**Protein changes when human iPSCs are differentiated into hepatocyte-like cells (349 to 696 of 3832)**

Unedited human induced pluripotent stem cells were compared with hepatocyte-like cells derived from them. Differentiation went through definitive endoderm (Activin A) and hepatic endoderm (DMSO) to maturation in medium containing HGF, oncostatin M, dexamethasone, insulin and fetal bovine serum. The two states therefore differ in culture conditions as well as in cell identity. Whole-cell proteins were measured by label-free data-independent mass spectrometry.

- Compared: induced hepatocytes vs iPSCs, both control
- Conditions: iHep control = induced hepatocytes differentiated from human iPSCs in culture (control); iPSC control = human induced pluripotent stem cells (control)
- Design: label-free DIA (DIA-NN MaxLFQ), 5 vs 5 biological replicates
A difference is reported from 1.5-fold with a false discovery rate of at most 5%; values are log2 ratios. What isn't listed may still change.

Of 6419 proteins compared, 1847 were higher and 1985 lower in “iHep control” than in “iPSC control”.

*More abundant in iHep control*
Symbol	Accession	Name	Log2 fold change	Replicates agreeing
LAMA1	P25391	Laminin subunit alpha-1	+3.0	5/5
F3	P13726	Tissue factor	+3.0	5/5
ALDH5A1	P51649	Succinate-semialdehyde dehydrogenase, mitochondrial	+3.0	5/5
AK4	P27144	Adenylate kinase 4, mitochondrial	+3.0	5/5
TPCN1	Q9ULQ1	Two pore channel protein 1	+2.9	5/5
FAM114A1	Q8IWE2	Protein NOXP20	+2.9	5/5
ANXA3	P12429	Annexin A3	+2.9	5/5
RAB17	Q9H0T7	Ras-related protein Rab-17	+2.9	5/5
CTSZ	Q9UBR2	Cathepsin Z	+2.9	5/5
SCARB1	Q8WTV0	Scavenger receptor class B member 1	+2.9	5/5
EPS8L2	Q9H6S3	Epidermal growth factor receptor kinase substrate 8-like protein 2	+2.9	5/5
HEXB	P07686	Beta-hexosaminidase subunit beta	+2.9	5/5
CYB5R1	Q9UHQ9	NADH-cytochrome b5 reductase 1	+2.9	5/5
SUCLG2	Q96I99	Succinate--CoA ligase [GDP-forming] subunit beta, mitochondrial	+2.9	5/5
FKBP11	Q9NYL4	Peptidyl-prolyl cis-trans isomerase FKBP11	+2.9	5/5
HMGCL	P35914	Hydroxymethylglutaryl-CoA lyase, mitochondrial	+2.9	5/5
SLC35F6	Q8N357	Solute carrier family 35 member F6	+2.9	5/5
PPFIBP2	Q8ND30	Liprin-beta-2	+2.9	5/5
FN3K	Q9H479	Fructosamine-3-kinase	+2.8	5/5
PCDH7	O60245	Protocadherin-7	+2.8	5/5
CTSA	P10619	Lysosomal protective protein	+2.8	5/5
EGFR	P00533	Epidermal growth factor receptor	+2.8	5/5
P4HA2	O15460	Prolyl 4-hydroxylase subunit alpha-2	+2.8	5/5
VAT1	Q99536	Synaptic vesicle membrane protein VAT-1 homolog	+2.8	5/5
GGH	Q92820	Gamma-glutamyl hydrolase	+2.8	5/5
GLB1	P16278	Beta-galactosidase	+2.8	5/5
GPRC5C	Q9NQ84	G-protein coupled receptor family C group 5 member C	+2.8	5/5
EPB41L1	Q9H4G0	Band 4.1-like protein 1	+2.8	5/5
AGMAT	Q9BSE5	Guanidino acid hydrolase, mitochondrial	+2.8	5/5
ABHD5	Q8WTS1	1-acylglycerol-3-phosphate O-acyltransferase ABHD5	+2.8	5/5
TAPBP	O15533	Tapasin	+2.7	5/5
CYP4X1	Q8N118	Cytochrome P450 4X1	+2.7	5/5
PON2	Q15165	Serum paraoxonase/arylesterase 2	+2.7	5/5
S100A4	P26447	Protein S100-A4	+2.7	5/5
LRRC1	Q9BTT6	Leucine-rich repeat-containing protein 1	+2.7	5/5
HIBADH	P31937	3-hydroxyisobutyrate dehydrogenase, mitochondrial	+2.7	5/5
FLNB	O75369	Filamin-B	+2.7	5/5
ACADVL	P49748	Very long-chain specific acyl-CoA dehydrogenase, mitochondrial	+2.7	5/5
MYOF	Q9NZM1	Myoferlin	+2.7	5/5
S100A16	Q96FQ6	Protein S100-A16	+2.7	5/5
ERMP1	Q7Z2K6	Endoplasmic reticulum metallopeptidase 1	+2.7	5/5
SGPP1	Q9BX95	Sphingosine-1-phosphate phosphatase 1	+2.7	5/5
SCD5	Q86SK9	Stearoyl-CoA desaturase 5	+2.7	5/5
LAMP2	P13473	Lysosome-associated membrane glycoprotein 2	+2.6	5/5
PALLD	Q8WX93	Palladin	+2.6	5/5
ANXA4	P09525	Annexin A4	+2.6	5/5
KRT8	P05787	Keratin, type II cytoskeletal 8	+2.6	5/5
C11orf54	Q9H0W9	Ester hydrolase C11orf54	+2.6	5/5
MFGE8	Q08431	Lactadherin	+2.6	5/5
SULF2	Q8IWU5	Extracellular sulfatase Sulf-2	+2.6	5/5
PROM1	O43490	Prominin-1	+2.6	5/5
PPL	O60437	Periplakin	+2.6	5/5
FUCA1	P04066	Tissue alpha-L-fucosidase	+2.6	5/5
ABHD11	Q8NFV4	sn-1-specific diacylglycerol lipase ABHD11	+2.6	5/5
TST	Q16762	Thiosulfate sulfurtransferase	+2.6	5/5
HEXA	P06865	Beta-hexosaminidase subunit alpha	+2.6	5/5
GAA	P10253	Lysosomal alpha-glucosidase	+2.6	5/5
ETFB	P38117	Electron transfer flavoprotein subunit beta	+2.5	5/5
NFKB2	Q00653	Nuclear factor NF-kappa-B p100 subunit	+2.5	5/5
SURF4	O15260	Surfeit locus protein 4	+2.5	5/5
RAB4B	P61018	Ras-related protein Rab-4B	+2.5	5/5
NIPSNAP1	Q9BPW8	Protein NipSnap homolog 1	+2.5	5/5
ABCD1	P33897	ATP-binding cassette sub-family D member 1	+2.5	5/5
SCARB2	Q14108	Lysosome membrane protein 2	+2.5	5/5
SUN2	Q9UH99	SUN domain-containing protein 2	+2.5	5/5
ECI2	O75521	Enoyl-CoA delta isomerase 2	+2.5	5/5
FBLN2	P98095	Fibulin-2	+2.5	5/5
AGPAT2	O15120	1-acyl-sn-glycerol-3-phosphate acyltransferase beta	+2.5	5/5
TPP1	O14773	Tripeptidyl-peptidase 1	+2.5	5/5
FLNC	Q14315	Filamin-C	+2.5	5/5
RAB5B	P61020	Ras-related protein Rab-5B	+2.5	5/5
SERPINB1	P30740	Leukocyte elastase inhibitor	+2.5	5/5
EPPK1	P58107	Epiplakin	+2.5	5/5
TACSTD2	P09758	Tumor-associated calcium signal transducer 2	+2.5	5/5
CLYBL	Q8N0X4	Citramalyl-CoA lyase, mitochondrial	+2.5	5/5
ETFA	P13804	Electron transfer flavoprotein subunit alpha, mitochondrial	+2.5	5/5
VIM	P08670	Vimentin	+2.5	5/5
AMACR	Q9UHK6	Alpha-methylacyl-CoA racemase	+2.5	5/5
HSDL2	Q6YN16	Hydroxysteroid dehydrogenase-like protein 2	+2.5	5/5
SNTB1	Q13884	Beta-1-syntrophin	+2.4	5/5
GALC	P54803	Galactocerebrosidase	+2.4	5/5
PYCR1	P32322	Pyrroline-5-carboxylate reductase 1, mitochondrial	+2.4	5/5
CORO2A	Q92828	Coronin-2A	+2.4	5/5
PRXL2A	Q9BRX8	Peroxiredoxin-like 2A	+2.4	5/5
ACTA1	P68133	Actin, alpha skeletal muscle	+2.4	5/5
SLC7A6	Q92536	Y+L amino acid transporter 2	+2.4	5/5
IDH2	P48735	Isocitrate dehydrogenase [NADP], mitochondrial	+2.4	5/5

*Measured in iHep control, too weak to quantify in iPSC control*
Gene	Accession	Description	Replicates detected
KANK4	Q5T7N3	KN motif and ankyrin repeat domain-containing protein 4	5/5
TRIM38	O00635	E3 ubiquitin-protein ligase TRIM38	5/5
TMEM177	Q53S58	Transmembrane protein 177	5/5
FOXA2	Q9Y261	Hepatocyte nuclear factor 3-beta	5/5
RGN	Q15493	Regucalcin	5/5
TNS1	Q9HBL0	Tensin-1	5/5
EPSTI1	Q96J88	Epithelial-stromal interaction protein 1	5/5
PIEZO1	Q92508	Piezo-type mechanosensitive ion channel component 1	5/5
STEAP1	Q9UHE8	STEAP1 protein	5/5
GLIPR2	Q9H4G4	Golgi-associated plant pathogenesis-related protein 1	5/5
ABCA1	O95477	Phospholipid-transporting ATPase ABCA1	5/5
SLC2A10	O95528	Solute carrier family 2, facilitated glucose transporter member 10	5/5
CLCN2	P51788	Chloride channel protein 2	5/5
NPPB	P16860	Natriuretic peptides B	5/5
COLEC12	Q5KU26	Collectin-12	5/5
GLUD2	P49448	Glutamate dehydrogenase 2, mitochondrial	5/5
COMMD3	Q9UBI1	COMM domain-containing protein 3	5/5
STS	P08842	Steryl-sulfatase	5/5
EPS8L1	Q8TE68	Epidermal growth factor receptor kinase substrate 8-like protein 1	5/5
FMO1	Q01740	Flavin-containing monooxygenase 1	5/5
GLTPD2	A6NH11	Glycolipid transfer protein domain-containing protein 2	5/5
RNASE1	P07998	Ribonuclease pancreatic	5/5
GBE1	Q04446	1,4-alpha-glucan-branching enzyme	5/5
F10	P00742	Coagulation factor X	5/5
IGFBP5	P24593	Insulin-like growth factor-binding protein 5	5/5
RAB11FIP3	O75154	Rab11 family-interacting protein 3	5/5
SLC35A3	Q9Y2D2	UDP-N-acetylglucosamine transporter	5/5
TBC1D10A	Q9BXI6	TBC1 domain family member 10A	5/5
ARPIN	Q7Z6K5	Arpin	5/5
NEXN	Q0ZGT2	Nexilin	5/5
QNG1	Q5T6V5	Queuosine 5'-phosphate N-glycosylase/hydrolase	5/5
UGT3A1	Q6NUS8	UDP-glucuronosyltransferase 3A1	5/5
ACE	P12821	Angiotensin-converting enzyme	5/5
LIPC	P11150	Hepatic triacylglycerol lipase	5/5
PLEKHA1	Q9HB21	Pleckstrin homology domain-containing family A member 1	5/5
RND1	Q92730	Rho-related GTP-binding protein Rho6	5/5
DAGLA	Q9Y4D2	Diacylglycerol lipase-alpha	5/5
LPIN2	Q92539	Phosphatidate phosphatase LPIN2	5/5
DTNBP1	Q96EV8	Dysbindin	5/5
DDC	P20711	Aromatic-L-amino-acid decarboxylase	5/5
CER1	O95813	Cerberus	5/5
MYO5B	Q9ULV0	Unconventional myosin-Vb	5/5
IL1RAP	Q9NPH3	Interleukin-1 receptor accessory protein	5/5
COL4A6	Q14031	Collagen alpha-6(IV) chain	5/5
ABR	Q12979	Active breakpoint cluster region-related protein	5/5
MVP	Q14764	Major vault protein	5/5
SPINK1	P00995	Serine protease inhibitor Kazal-type 1	5/5
PROSER2	Q86WR7	Proline and serine-rich protein 2	5/5
IL13RA1	P78552	Interleukin-13 receptor subunit alpha-1	5/5
APPL2	Q8NEU8	DCC-interacting protein 13-beta	5/5
FADS6	Q8N9I5	Fatty acid desaturase 6	4/5
DOCK8	Q8NF50	Dedicator of cytokinesis protein 8	5/5
TMEM263	Q8WUH6	Transmembrane protein 263	5/5
FOLH1	Q04609	Glutamate carboxypeptidase 2	5/5
ALPI	P09923	Intestinal-type alkaline phosphatase	5/5
DAB2	P98082	Disabled homolog 2	5/5
LEFTY1	O75610	Left-right determination factor 1	5/5
SYNE1	Q8NF91	Nesprin-1	5/5
ROBO2	Q9HCK4	Roundabout homolog 2	5/5
CPM	P14384	Carboxypeptidase M	5/5
SLC43A1	O75387	Large neutral amino acids transporter small subunit 3	4/5
ALAD	P13716	Delta-aminolevulinic acid dehydratase	5/5
SYNGR2	O43760	Synaptogyrin-2	5/5
COMMD5	Q9GZQ3	COMM domain-containing protein 5	4/5
KLB	Q86Z14	Beta-klotho	5/5
ABCA7	Q8IZY2	Phospholipid-transporting ATPase ABCA7	5/5
MBNL2/MBNL1	Q5VZF2	Muscleblind-like protein 2	5/5
ACE2	Q9BYF1	Angiotensin-converting enzyme 2	5/5
CROT	Q9UKG9	Peroxisomal carnitine O-octanoyltransferase	5/5
EEPD1	Q7L9B9	Endonuclease/exonuclease/phosphatase family domain-containing protein 1	4/5
PRSS23	O95084	Serine protease 23	5/5
CNTNAP1	P78357	Contactin-associated protein 1	5/5
ITPKA	P23677	Inositol-trisphosphate 3-kinase A	5/5
MTUS1	Q9ULD2	Microtubule-associated tumor suppressor 1	5/5
ANXA9	O76027	Annexin A9	5/5
CCDC93	Q567U6	Coiled-coil domain-containing protein 93	5/5
NIPSNAP3A	Q9UFN0	Protein NipSnap homolog 3A	5/5
HEG1	Q9ULI3	Protein HEG homolog 1	5/5
RBMS2	Q15434	RNA-binding motif, single-stranded-interacting protein 2	5/5
SLC46A1	Q96NT5	Proton-coupled folate transporter	5/5
ZBTB7B	O15156	Zinc finger and BTB domain-containing protein 7B	5/5
GPR39	O43194	G-protein coupled receptor 39	5/5
COL12A1	Q99715	Collagen alpha-1(XII) chain	5/5
LMF1	Q96S06	Lipase maturation factor 1	5/5
SH3TC1	Q8TE82	SH3 domain and tetratricopeptide repeat-containing protein 1	5/5
SLC25A42	Q86VD7	Mitochondrial coenzyme A transporter SLC25A42	4/5
TUFT1	Q9NNX1	Tuftelin	5/5

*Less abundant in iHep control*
Symbol	Protein id	Description	Log2 fold change	Replicates agreeing
KIFC1	Q9BW19	Kinesin-like protein KIFC1	-2.3	2/2
MTA3	Q9BTC8	Metastasis-associated protein MTA3	-2.3	5/5
HEATR1	Q9H583	HEAT repeat-containing protein 1	-2.3	5/5
SALL4	Q9UJQ4	Sal-like protein 4	-2.2	5/5
RPP25	Q9BUL9	Ribonuclease P protein subunit p25	-2.2	3/3
MAT2A	P31153	S-adenosylmethionine synthase isoform type-2	-2.2	5/5
PHLPP1	O60346	PH domain leucine-rich repeat-containing protein phosphatase 1	-2.2	3/3
PSIP1	O75475	PC4 and SFRS1-interacting protein	-2.2	5/5
DDX20	Q9UHI6	Probable ATP-dependent RNA helicase DDX20	-2.2	5/5
DHX33	Q9H6R0	ATP-dependent RNA helicase DHX33	-2.2	4/4
ANP32E	Q9BTT0	Acidic leucine-rich nuclear phosphoprotein 32 family member E	-2.2	5/5
ERICH1	Q86X53	Glutamate-rich protein 1	-2.2	5/5
ANGEL2	Q5VTE6	Protein angel homolog 2	-2.2	2/2
CEBPZ	Q03701	CCAAT/enhancer-binding protein zeta	-2.2	5/5
ZMYM2	Q9UBW7	Zinc finger MYM-type protein 2	-2.1	5/5
GART	P22102	Trifunctional purine biosynthetic protein adenosine-3	-2.1	5/5
PDCD2L	Q9BRP1	Programmed cell death protein 2-like	-2.1	4/4
DHX37	Q8IY37	Probable ATP-dependent RNA helicase DHX37	-2.1	5/5
NOM1	Q5C9Z4	Nucleolar MIF4G domain-containing protein 1	-2.1	5/5
NOTCH3	Q9UM47	Neurogenic locus notch homolog protein 3	-2.1	4/4
TXNDC9	O14530	Thioredoxin domain-containing protein 9	-2.1	5/5
VCAN	P13611	Versican core protein	-2.1	5/5
PLTP	P55058	Phospholipid transfer protein	-2.1	5/5
MCMBP	Q9BTE3	Mini-chromosome maintenance complex-binding protein	-2.1	4/4
MAZ	P56270	Myc-associated zinc finger protein	-2.1	5/5
URB1	O60287	Nucleolar pre-ribosomal-associated protein 1	-2.1	2/2
NOB1	Q9ULX3	RNA-binding protein NOB1	-2.1	5/5
PAK1IP1	Q9NWT1	p21-activated protein kinase-interacting protein 1	-2.1	4/4
TTF2	Q9UNY4	Transcription termination factor 2	-2.1	5/5
ARMC6	Q6NXE6	Armadillo repeat-containing protein 6	-2.0	4/4
PIAS4	Q8N2W9	E3 SUMO-protein ligase PIAS4	-2.0	2/2
SLC29A1	Q99808	Equilibrative nucleoside transporter 1	-2.0	5/5
H1-1	Q02539	Histone H1.1	-2.0	5/5
TIMM17A	Q99595	Mitochondrial import inner membrane translocase subunit Tim17-A	-2.0	5/5
ORC2	Q13416	Origin recognition complex subunit 2	-2.0	4/4
GEMIN5	Q8TEQ6	Gem-associated protein 5	-2.0	5/5
CNBP	P62633	CCHC-type zinc finger nucleic acid binding protein	-2.0	5/5
POLR3D	P05423	DNA-directed RNA polymerase III subunit RPC4	-2.0	4/4
COA7	Q96BR5	Cytochrome c oxidase assembly factor 7	-2.0	5/5
ZNF121	P58317	Zinc finger protein 121	-2.0	5/5
MEN1	O00255	Menin	-2.0	2/2
WDR62	O43379	WD repeat-containing protein 62	-2.0	2/2
SLC5A6	Q9Y289	Sodium-dependent multivitamin transporter	-2.0	5/5
FZD3	Q9NPG1	Frizzled-3	-2.0	5/5
CDH3	P22223	Cadherin-3	-2.0	5/5
HMGCS1	Q01581	Hydroxymethylglutaryl-CoA synthase, cytoplasmic	-2.0	5/5
ZNF7	P17097	Zinc finger protein 7	-2.0	3/3
ZNF22	P17026	Zinc finger protein 22	-2.0	5/5
GEMIN4	P57678	Gem-associated protein 4	-2.0	5/5
METTL13	Q8N6R0	eEF1A lysine and N-terminal methyltransferase	-2.0	5/5
TRIM24	O15164	Transcription intermediary factor 1-alpha	-2.0	5/5
RCOR2	Q8IZ40	REST corepressor 2	-2.0	2/2
STIM2	Q9P246	Stromal interaction molecule 2	-2.0	5/5
BCCIP	Q9P287	BRCA2 and CDKN1A-interacting protein	-2.0	5/5
SRSF6	Q13247	Serine/arginine-rich splicing factor 6	-2.0	5/5
ZNF574	Q6ZN55	Zinc finger protein 574	-2.0	3/3
PTMA	P06454	Prothymosin alpha	-2.0	5/5
PATZ1	Q9HBE1	POZ-, AT hook-, and zinc finger-containing protein 1	-2.0	5/5
PRPF39	Q86UA1	Pre-mRNA-processing factor 39	-1.9	2/2
BUD23	O43709	18S rRNA (guanine-N(7))-methyltransferase	-1.9	3/3
HAUS8	Q9BT25	HAUS augmin-like complex subunit 8	-1.9	4/4
CHTF18	Q8WVB6	Chromosome transmission fidelity protein 18 homolog	-1.9	3/3
ZNF286A	Q9HBT8	Zinc finger protein 286A	-1.9	5/5
YBX3	P16989	Y-box-binding protein 3	-1.9	5/5
TOMM20	Q15388	Mitochondrial import receptor subunit TOM20 homolog	-1.9	4/4
GTF2I	P78347	General transcription factor II-I	-1.9	5/5
RNASEH1	O60930	Ribonuclease H1	-1.9	2/2
SLC1A5	Q15758	Neutral amino acid transporter B(0)	-1.9	4/4
DDX28	Q9NUL7	Probable ATP-dependent RNA helicase DDX28	-1.9	5/5
ZNF461	Q8TAF7	Zinc finger protein 461	-1.9	3/3
PCDH1	Q08174	Protocadherin-1	-1.9	4/4
PSAT1	Q9Y617	Phosphoserine aminotransferase	-1.9	5/5
UTP14A	Q9BVJ6	U3 small nucleolar RNA-associated protein 14 homolog A	-1.9	5/5
LDB1	Q86U70	LIM domain-binding protein 1	-1.9	2/2
ZNF845	Q96IR2	Zinc finger protein 845	-1.9	5/5
ARG2	P78540	Arginase-2, mitochondrial	-1.9	5/5
ZNF10	P21506	Zinc finger protein 10	-1.9	5/5
MTHFD1	P11586	C-1-tetrahydrofolate synthase, cytoplasmic	-1.9	5/5
FAR1	Q8WVX9	Fatty acyl-CoA reductase 1	-1.9	4/4
LYAR	Q9NX58	Cell growth-regulating nucleolar protein	-1.9	5/5
FLVCR1	Q9Y5Y0	Choline/ethanolamine transporter FLVCR1	-1.9	5/5
CRMP1	Q14194	Dihydropyrimidinase-related protein 1	-1.9	4/4
PAICS	P22234	Bifunctional phosphoribosylaminoimidazole carboxylase/phosphoribosylaminoimidazole succinocarboxamide synthetase	-1.9	5/5
LUC7L	Q9NQ29	Putative RNA-binding protein Luc7-like 1	-1.9	5/5
UNC93B1	Q9H1C4	Protein unc-93 homolog B1	-1.8	4/4
HPRT1	P00492	Hypoxanthine-guanine phosphoribosyltransferase	-1.8	5/5
TRIM65	Q6PJ69	E3 ubiquitin-protein ligase TRIM65	-1.8	4/4

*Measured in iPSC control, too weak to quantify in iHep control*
Symbol	Accession	Protein	Replicates detected
GPATCH4	Q5T3I0	G patch domain-containing protein 4	5/5
MYO1E	Q12965	Unconventional myosin-Ie	5/5
AACS	Q86V21	Acetoacetyl-CoA synthetase	5/5
NCAPD3	P42695	Condensin-2 complex subunit D3	5/5
ZNF770	Q6IQ21	Zinc finger protein 770	5/5
EDNRB	P24530	Endothelin receptor type B	5/5
SYT6	Q5T7P8	Synaptotagmin-6	5/5
NOVA2	Q9UNW9	RNA-binding protein Nova-2	5/5
PINX1	Q96BK5	PIN2/TERF1-interacting telomerase inhibitor 1	5/5
LRIG2	O94898	Leucine-rich repeats and immunoglobulin-like domains protein 2	5/5
PTBP2	Q9UKA9	Polypyrimidine tract-binding protein 2	5/5
DCAF13	Q9NV06	DDB1- and CUL4-associated factor 13	5/5
MPP2	Q14168	MAGUK p55 subfamily member 2	5/5
TERF1	P54274	Telomeric repeat-binding factor 1	5/5
ATL1	Q8WXF7	Atlastin-1	5/5
FANCD2	Q9BXW9	Fanconi anemia group D2 protein	5/5
TMEM201	Q5SNT2	Transmembrane protein 201	5/5
FAM234B	A2RU67	Protein FAM234B	5/5
ZNF532	Q9HCE3	Zinc finger protein 532	5/5
KDR	P35968	Vascular endothelial growth factor receptor 2	5/5
SURF2	Q15527	Surfeit locus protein 2	5/5
FUT11	Q495W5	GDP-fucose protein O-fucosyltransferase 4	5/5
GABPA	Q06546	GA-binding protein alpha chain	5/5
SOX2	P48431	Transcription factor SOX-2	5/5
RMI2	Q96E14	RecQ-mediated genome instability protein 2	4/5
ADISSP	Q9GZN8	Adipose-secreted signaling protein	5/5
PMEL	P40967	Melanocyte protein PMEL	5/5
ZNF131	P52739	Zinc finger protein 131	5/5
GABRB3	P28472	Gamma-aminobutyric acid receptor subunit beta-3	5/5
RNASEH2A	O75792	Ribonuclease H2 subunit A	5/5
CAMKV	Q8NCB2	CaM kinase-like vesicle-associated protein	5/5
MTERF3	Q96E29	Transcription termination factor 3, mitochondrial	5/5
DTL	Q9NZJ0	Denticleless protein homolog	5/5
BLM	P54132	RecQ-like DNA helicase BLM	5/5
NOL11	Q9H8H0	Nucleolar protein 11	5/5
TCF7L1	Q9HCS4	Transcription factor 7-like 1	5/5
NSMCE4A	Q9NXX6	Non-structural maintenance of chromosomes element 4 homolog A	4/5
CHST6	Q9GZX3	Carbohydrate sulfotransferase 6	5/5
AURKA	O14965	Aurora kinase A	5/5
NUDT11	Q96G61	Diphosphoinositol polyphosphate phosphohydrolase 3-beta	5/5
CHTF8	P0CG13	Chromosome transmission fidelity protein 8 homolog	5/5
PGAP4	Q9BRR3	GPI-N-acetylgalactosamine transferase PGAP4	5/5
PTCD2	Q8WV60	Pentatricopeptide repeat-containing protein 2, mitochondrial	4/5
PRDM14	Q9GZV8	PR domain zinc finger protein 14	5/5
RESF1	Q9HCM1	Retroelement silencing factor 1	5/5
DOHH	Q9BU89	Deoxyhypusine hydroxylase	5/5
AGTPBP1	Q9UPW5	Cytosolic carboxypeptidase 1	5/5
ETNK1	Q9HBU6	Ethanolamine kinase 1	5/5
EZH2	Q15910	Histone-lysine N-methyltransferase EZH2	5/5
ZNHIT3	Q15649	Zinc finger HIT domain-containing protein 3	5/5
KEAP1	Q14145	Kelch-like ECH-associated protein 1	5/5
FAM83D	Q9H4H8	Protein FAM83D	5/5
TNFRSF8	P28908	Tumor necrosis factor receptor superfamily member 8	5/5
RNF138	Q8WVD3	E3 ubiquitin-protein ligase RNF138	5/5
STXBP4	Q6ZWJ1	Syntaxin-binding protein 4	5/5
SEMA4D	Q92854	Semaphorin-4D	5/5
SPP1	P10451	Osteopontin	5/5
NUSAP1	Q9BXS6	Nucleolar and spindle-associated protein 1	5/5
CACNA2D1	P54289	Voltage-dependent calcium channel subunit alpha-2/delta-1	5/5
CIP2A	Q8TCG1	Protein CIP2A	5/5
POLR1H	Q9P1U0	DNA-directed RNA polymerase I subunit RPA12	5/5
TTF1	Q15361	Transcription termination factor 1	5/5
ITGB4	P16144	Integrin beta-4	4/5
IMP4	Q96G21	U3 small nucleolar ribonucleoprotein protein IMP4	5/5
UST	Q9Y2C2	Uronyl 2-sulfotransferase	5/5
QTRT1	Q9BXR0	Queuine tRNA-ribosyltransferase catalytic subunit 1	5/5
QSOX1	O00391	Sulfhydryl oxidase 1	4/5
JPH1	Q9HDC5	Junctophilin-1	5/5
CIT	O14578	Citron Rho-interacting kinase	5/5
RACGAP1	Q9H0H5	Rac GTPase-activating protein 1	5/5
STC2	O76061	Stanniocalcin-2	5/5
KNSTRN	Q9Y448	Small kinetochore-associated protein	5/5
ITPA	Q9BY32	Inosine triphosphate pyrophosphatase	5/5
L3MBTL3	Q96JM7	Lethal(3)malignant brain tumor-like protein 3	5/5
TTC27	Q6P3X3	Tetratricopeptide repeat protein 27	5/5
CNMD	O75829	Leukocyte cell-derived chemotaxin 1	5/5
NUDT3	O95989	Diphosphoinositol polyphosphate phosphohydrolase 1	5/5
LIMD2	Q9BT23	LIM domain-containing protein 2	5/5
KIF14	Q15058	Kinesin-like protein KIF14	5/5
NCAPG2	Q86XI2	Condensin-2 complex subunit G2	5/5
PRR36	Q9H6K5	Proline-rich protein 36	5/5
ITPK1	Q13572	Inositol-tetrakisphosphate 1-kinase	5/5
TIPIN	Q9BVW5	TIMELESS-interacting protein	4/5
PDZD4	Q76G19	PDZ domain-containing protein 4	5/5
PCYT1B	Q9Y5K3	Choline-phosphate cytidylyltransferase B	5/5
SPEN	Q96T58	Msx2-interacting protein	5/5
METTL26	Q96S19	Methyltransferase-like 26	5/5